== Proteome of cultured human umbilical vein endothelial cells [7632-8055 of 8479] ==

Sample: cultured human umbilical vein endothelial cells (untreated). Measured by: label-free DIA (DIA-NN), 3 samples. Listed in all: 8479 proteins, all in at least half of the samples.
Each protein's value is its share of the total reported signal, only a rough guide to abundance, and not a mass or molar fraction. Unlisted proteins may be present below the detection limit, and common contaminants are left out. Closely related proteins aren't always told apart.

Rank	Gene	Share (ppm)	Found in
7632	KDELR2	2.3	3/3
7633	RAB38	2.3	3/3
7634	KLF12	2.3	3/3
7635	TGFBR3	2.3	3/3
7636	HACE1	2.3	3/3
7637	CCDC149	2.2	3/3
7638	PRUNE2	2.2	3/3
7639	C1QTNF3	2.2	2/3
7640	CADM3	2.2	3/3
7641	IDNK	2.2	3/3
7642	KAT5	2.2	3/3
7643	ZNF444	2.2	3/3
7644	RNFT1	2.2	3/3
7645	ICE2	2.2	3/3
7646	UCK1	2.2	3/3
7647	CDCA7L	2.2	3/3
7648	LPIN2	2.2	3/3
7649	WHR1	2.2	3/3
7650	GON4L/YY1AP1	2.2	3/3
7651	NUDT22	2.2	3/3
7652	ULBP2	2.2	3/3
7653	MBTPS1	2.2	3/3
7654	TTC39C	2.2	3/3
7655	TTPAL	2.2	3/3
7656	SLC35E2B	2.2	3/3
7657	ZNF511	2.2	3/3
7658	ZRSR2P1/ZRSR2	2.2	3/3
7659	HEXD	2.2	3/3
7660	DPH7	2.2	3/3
7661	USP46	2.2	3/3
7662	AKIRIN2	2.2	3/3
7663	SPICE1	2.2	3/3
7664	ZSCAN26	2.2	3/3
7665	PRMT7	2.2	3/3
7666	CHML	2.2	3/3
7667	APLF	2.2	3/3
7668	ZBTB11	2.2	3/3
7669	USP20	2.2	3/3
7670	MTNAP1	2.2	3/3
7671	CEP76	2.2	3/3
7672	DNAJA4	2.2	3/3
7673	COQ8A	2.2	3/3
7674	ALDH1A3	2.2	3/3
7675	PLXNA1	2.2	3/3
7676	KIF7	2.2	3/3
7677	B3GALNT1	2.2	3/3
7678	MARCHF7	2.2	3/3
7679	ZBED6	2.1	3/3
7680	PTOV1	2.1	3/3
7681	LDB1	2.1	3/3
7682	SENP7	2.1	3/3
7683	EXOC3L2	2.1	2/3
7684	TRAF3IP1	2.1	3/3
7685	NPRL2	2.1	3/3
7686	MMP28	2.1	3/3
7687	OSCP1	2.1	3/3
7688	SERGEF	2.1	3/3
7689	AGGF1	2.1	3/3
7690	PAGR1	2.1	3/3
7691	DBNDD1	2.1	3/3
7692	FAM193A	2.1	3/3
7693	FANCI	2.1	3/3
7694	UBE2E2	2.1	3/3
7695	MTERF3	2.1	3/3
7696	FRMD4B	2.1	3/3
7697	RNF187	2.1	3/3
7698	SLC25A28	2.1	2/3
7699	DSCC1	2.1	3/3
7700	GTPBP2	2.1	3/3
7701	ORAI1	2.1	3/3
7702	RGS20	2.1	2/3
7703	GLYCTK	2.1	3/3
7704	ZDHHC12	2.1	3/3
7705	MAP3K1	2.1	3/3
7706	BMP4	2.1	3/3
7707	KLF13	2.1	3/3
7708	PLAU	2.1	3/3
7709	FUT4	2.1	3/3
7710	MBLAC1	2.1	3/3
7711	ADSS1	2.1	3/3
7712	ATRIP	2.1	3/3
7713	FAM117B	2.1	3/3
7714	RINL	2.1	3/3
7715	KLF2	2.1	2/3
7716	LMBR1	2.1	3/3
7717	UBL3	2.1	3/3
7718	SMURF1	2.1	3/3
7719	COL4A5	2.1	3/3
7720	MTO1	2.1	3/3
7721	CDCA8	2.1	2/3
7722	MAGI3	2.1	3/3
7723	GPC1	2.1	3/3
7724	TERF1	2	3/3
7725	ATG14	2	3/3
7726	PTPRS	2	3/3
7727	NOS1	2	2/3
7728	FZR1	2	3/3
7729	ACVR1B	2	3/3
7730	CLCN5	2	3/3
7731	SDC1	2	3/3
7732	RNF10	2	3/3
7733	RC3H2	2	3/3
7734	LEPR	2	3/3
7735	LYST	2	3/3
7736	SMIM7	2	3/3
7737	TNRC18	2	3/3
7738	ENTPD6	2	3/3
7739	GATAD1	2	3/3
7740	BRMS1	2	3/3
7741	ZCCHC4	2	3/3
7742	SPON1	2	3/3
7743	ZNF771	2	3/3
7744	CD302	2	3/3
7745	PITPNM1	2	3/3
7746	OTUD5	2	3/3
7747	SNX25	2	3/3
7748	JMJD4	2	3/3
7749	BRMS1L	2	3/3
7750	TXNRD3	2	3/3
7751	PLEKHA4	2	3/3
7752	SPNS2	2	3/3
7753	TMCC1	2	3/3
7754	DEF8	2	3/3
7755	CAMK4	2	3/3
7756	PER1	2	3/3
7757	FBXL7	2	3/3
7758	REEP6	2	3/3
7759	ZHX1	2	3/3
7760	ATXN7L3	2	3/3
7761	NCOA2	2	3/3
7762	RFXAP	1.9	3/3
7763	BICRA	1.9	3/3
7764	HDDC2	1.9	3/3
7765	MPPE1	1.9	3/3
7766	ELK1	1.9	3/3
7767	CACHD1	1.9	3/3
7768	PHF12	1.9	3/3
7769	CKAP2	1.9	3/3
7770	TLK1	1.9	3/3
7771	MYH2	1.9	2/3
7772	DSTYK	1.9	3/3
7773	LENG9	1.9	3/3
7774	MED26	1.9	3/3
7775	KIAA0930	1.9	3/3
7776	ECM1	1.9	3/3
7777	TBC1D30	1.9	3/3
7778	PSEN2	1.9	3/3
7779	MLLT6	1.9	3/3
7780	ZNF646	1.9	3/3
7781	FNIP1	1.9	3/3
7782	JAK2	1.9	3/3
7783	LRP8	1.9	3/3
7784	ZNF668	1.9	3/3
7785	RWDD2B	1.9	3/3
7786	PIK3R2	1.9	3/3
7787	TUSC1	1.9	3/3
7788	KLHL6	1.9	3/3
7789	CEP350	1.9	3/3
7790	PHLDA3	1.9	3/3
7791	CYTH3	1.9	2/3
7792	MAST2	1.9	3/3
7793	PLA2R1	1.9	3/3
7794	KLHDC2	1.9	3/3
7795	DDHD1	1.9	3/3
7796	ATP11B	1.9	3/3
7797	REPS2	1.9	3/3
7798	NCF1B	1.9	3/3
7799	PANX1	1.9	3/3
7800	RTTN	1.9	3/3
7801	NIPA1	1.9	3/3
7802	IRAK2	1.9	3/3
7803	ADCY3	1.9	3/3
7804	KCTD3	1.9	3/3
7805	LIFR	1.9	3/3
7806	LRRC28	1.9	3/3
7807	LRP6	1.9	3/3
7808	DIP2C	1.9	3/3
7809	AGAP1	1.8	3/3
7810	TEPSIN	1.8	3/3
7811	USP31	1.8	3/3
7812	SEMA6A	1.8	3/3
7813	CHD9	1.8	3/3
7814	ANKRD1	1.8	2/3
7815	GNPTG	1.8	3/3
7816	ELN	1.8	3/3
7817	SOX13	1.8	3/3
7818	KATNBL1	1.8	3/3
7819	FBRSL1	1.8	3/3
7820	CCDC28A	1.8	3/3
7821	ARID3A	1.8	3/3
7822	FBXO2	1.8	3/3
7823	FAM111B	1.8	3/3
7824	PBX3	1.8	3/3
7825	PEX26	1.8	3/3
7826	SEMA3A	1.8	2/3
7827	SCAPER	1.8	3/3
7828	JAM2	1.8	2/3
7829	TBC1D25	1.8	3/3
7830	NUSAP1	1.8	3/3
7831	FIZ1	1.8	3/3
7832	SINHCAF	1.8	3/3
7833	FAM78A	1.8	3/3
7834	SLC9A7	1.8	3/3
7835	SUV39H2	1.8	2/3
7836	NAV3	1.8	3/3
7837	INPP5B	1.8	3/3
7838	GPT2	1.8	3/3
7839	CEP164	1.8	3/3
7840	GINM1	1.8	3/3
7841	CDC20	1.8	2/3
7842	BCHE	1.8	3/3
7843	ZMYM1	1.8	3/3
7844	SMPD2	1.8	3/3
7845	AURKA	1.8	2/3
7846	AFMID	1.8	3/3
7847	ZFAND5	1.8	3/3
7848	PPP1R3B	1.8	3/3
7849	ZNG1A	1.8	3/3
7850	ARL4A	1.8	3/3
7851	WDSUB1	1.8	3/3
7852	MAP3K6	1.8	3/3
7853	ALDH1L1/ALDH1L2	1.8	3/3
7854	EEF2KMT	1.8	3/3
7855	CNTROB	1.8	3/3
7856	EEIG1	1.8	3/3
7857	SECISBP2	1.8	3/3
7858	C16orf87	1.8	3/3
7859	GABBR2	1.8	2/3
7860	TAF5L	1.8	3/3
7861	USP22	1.7	3/3
7862	TBXAS1	1.7	3/3
7863	RFFL	1.7	3/3
7864	MAML2	1.7	3/3
7865	ERRFI1	1.7	3/3
7866	KCTD20	1.7	3/3
7867	EPC1	1.7	3/3
7868	RILPL2	1.7	3/3
7869	ANKRD46	1.7	3/3
7870	BBS7	1.7	3/3
7871	PASK	1.7	3/3
7872	TBKBP1	1.7	3/3
7873	PAFAH2	1.7	3/3
7874	NIN	1.7	3/3
7875	LCORL	1.7	3/3
7876	SPATA18	1.7	3/3
7877	NFKBIL1	1.7	2/3
7878	TAB3	1.7	3/3
7879	MARCHF3	1.7	3/3
7880	TTF2	1.7	3/3
7881	LIN37	1.7	3/3
7882	TMEM120B	1.7	3/3
7883	AFAP1L2	1.7	3/3
7884	RALGAPA1	1.7	3/3
7885	LY96	1.7	3/3
7886	PEX12	1.7	3/3
7887	AMACR	1.7	3/3
7888	S1PR3	1.7	2/3
7889	RAB3C	1.7	2/3
7890	SIRT1	1.7	3/3
7891	DSE	1.7	3/3
7892	TYMP	1.7	3/3
7893	KLHL24	1.7	3/3
7894	COQ7	1.7	3/3
7895	PGM5	1.7	2/3
7896	AP1AR	1.7	3/3
7897	TBC1D12	1.7	3/3
7898	C9orf72	1.7	3/3
7899	PPP1R35	1.7	3/3
7900	SOS2	1.7	3/3
7901	ARID4A	1.7	3/3
7902	CDKN1C	1.7	3/3
7903	RENBP	1.7	3/3
7904	RDH10	1.7	3/3
7905	TLR3	1.7	3/3
7906	PDE4A/PDE4B/PDE4D	1.7	3/3
7907	MPV17L2	1.7	3/3
7908	INPP4B	1.7	3/3
7909	FANCD2	1.7	3/3
7910	LRR1	1.7	2/3
7911	TMEM248	1.7	3/3
7912	ANKRD49	1.7	3/3
7913	DGKE	1.7	3/3
7914	RASSF3	1.7	3/3
7915	SLC46A3	1.7	3/3
7916	PCGF6	1.6	3/3
7917	TRIM68	1.6	3/3
7918	KCTD18	1.6	3/3
7919	SMARCD3	1.6	3/3
7920	IFNAR2	1.6	3/3
7921	PROSER3	1.6	3/3
7922	GPBP1L1	1.6	3/3
7923	NOCT	1.6	3/3
7924	TMEM260	1.6	3/3
7925	RSBN1L	1.6	3/3
7926	PCLAF	1.6	3/3
7927	PAOX	1.6	3/3
7928	DOK3	1.6	3/3
7929	KMT2B	1.6	3/3
7930	ZFPM1	1.6	2/3
7931	CAMK1D	1.6	3/3
7932	SLC38A1	1.6	2/3
7933	PDSS1	1.6	3/3
7934	THAP4	1.6	3/3
7935	USP42	1.6	3/3
7936	DNAJC25	1.6	2/3
7937	SGCB	1.6	3/3
7938	ZNHIT1	1.6	3/3
7939	TXNDC16	1.6	3/3
7940	QSER1	1.6	3/3
7941	GBP7/GBP4	1.6	3/3
7942	PRKG1	1.6	2/3
7943	RPUSD4	1.6	3/3
7944	RBFA	1.6	3/3
7945	MTF2	1.6	3/3
7946	BAIAP2L2	1.6	2/3
7947	PELI1	1.6	3/3
7948	ZFP64	1.6	3/3
7949	ZZZ3	1.6	3/3
7950	LIPE	1.6	3/3
7951	TWNK	1.6	3/3
7952	BLTP3B	1.6	3/3
7953	WDCP	1.6	3/3
7954	EVI2B	1.6	2/3
7955	CLN8	1.6	3/3
7956	SEMA3G	1.6	3/3
7957	ABCG1	1.6	3/3
7958	RHOF	1.6	2/3
7959	ANKIB1	1.6	3/3
7960	SPRING1	1.5	3/3
7961	ZNF792	1.5	3/3
7962	TINF2	1.5	3/3
7963	GPAM	1.5	3/3
7964	APBA2	1.5	3/3
7965	TMEM38B	1.5	3/3
7966	CHST1	1.5	3/3
7967	ZNF131	1.5	3/3
7968	TP53	1.5	3/3
7969	SLC25A35	1.5	3/3
7970	METTL8	1.5	3/3
7971	ZBTB38	1.5	3/3
7972	OAS2	1.5	2/3
7973	NECTIN3	1.5	3/3
7974	ESRRA	1.5	3/3
7975	TOPBP1	1.5	3/3
7976	CEP128	1.5	3/3
7977	SHCBP1	1.5	2/3
7978	CCSER2	1.5	3/3
7979	ADCK1	1.5	3/3
7980	CCNB2	1.5	2/3
7981	OFD1	1.5	3/3
7982	ADAM19	1.5	3/3
7983	PCDHGA11	1.5	3/3
7984	PRKCQ	1.5	3/3
7985	ALPK3	1.5	3/3
7986	MDFIC	1.5	3/3
7987	TPCN1	1.5	3/3
7988	PDE7B	1.5	3/3
7989	UNC13D	1.5	2/3
7990	NFE2L1	1.5	3/3
7991	C1orf43	1.5	3/3
7992	FBXO9	1.5	3/3
7993	OPLAH	1.4	3/3
7994	ZDHHC17	1.4	3/3
7995	SYNPO2	1.4	3/3
7996	UQCC3	1.4	3/3
7997	GCHFR	1.4	3/3
7998	GLDC	1.4	3/3
7999	GFPT2	1.4	3/3
8000	TCTN2	1.4	3/3
8001	ABI3BP	1.4	2/3
8002	GPR176	1.4	2/3
8003	SHB	1.4	3/3
8004	NOTCH4	1.4	3/3
8005	R3HCC1L	1.4	3/3
8006	CCDC82	1.4	3/3
8007	PRR5L	1.4	3/3
8008	AMD1	1.4	3/3
8009	IL16	1.4	3/3
8010	BRWD1	1.4	3/3
8011	AK5	1.4	2/3
8012	FAM219B	1.4	3/3
8013	FZD8	1.4	3/3
8014	PUSL1	1.4	2/3
8015	FOXO3	1.4	3/3
8016	NDFIP1	1.4	3/3
8017	MARK4	1.4	3/3
8018	TMEM127	1.4	2/3
8019	ZFPM2	1.4	3/3
8020	ANKRD10	1.4	3/3
8021	STARD4	1.4	3/3
8022	RNF216	1.4	3/3
8023	ZDHHC2	1.4	3/3
8024	DYNC2I2	1.4	3/3
8025	IGF1	1.4	3/3
8026	SLC25A44	1.4	2/3
8027	C15orf39	1.4	3/3
8028	CISD3	1.4	2/3
8029	TNFRSF10A	1.4	2/3
8030	PROS1	1.4	3/3
8031	CAMKK1	1.4	3/3
8032	MTFMT	1.4	3/3
8033	PCDHGB4/PCDHGB5	1.4	3/3
8034	SLC39A7	1.4	3/3
8035	FKBPL	1.4	3/3
8036	NLGN2	1.4	2/3
8037	RNF115	1.4	3/3
8038	ADAT1	1.4	3/3
8039	DALRD3	1.4	3/3
8040	AREL1	1.4	3/3
8041	IL1RAP	1.4	2/3
8042	UBXN8	1.4	3/3
8043	RASA2	1.4	3/3
8044	PRR11	1.4	2/3
8045	PCDHGA4	1.4	3/3
8046	CNKSR3	1.4	3/3
8047	SMYD4	1.4	3/3
8048	YIPF1	1.3	2/3
8049	SMUG1	1.3	3/3
8050	FAM117A	1.3	3/3
8051	MFNG	1.3	2/3
8052	ZNF280D	1.3	3/3
8053	ZNF503	1.3	3/3
8054	APOBEC3G	1.3	2/3
8055	KIAA1549L	1.3	2/3